## 11,12-EpETrE

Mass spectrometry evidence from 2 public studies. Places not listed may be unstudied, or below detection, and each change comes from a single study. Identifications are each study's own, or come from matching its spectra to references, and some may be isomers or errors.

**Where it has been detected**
blood plasma (Homo sapiens); 1 study
blood plasma (Rattus norvegicus); 1 study
heart (Rattus norvegicus); 1 study
kidney (Rattus norvegicus); 1 study
lung (Rattus norvegicus); 1 study
brown adipose tissue (Rattus norvegicus); 1 study
white adipose tissue (Rattus norvegicus); 1 study

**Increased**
8 weeks of endurance training vs sedentary control, in males — white adipose tissue of 6-month-old male F344 rats — 1.7x (n=5)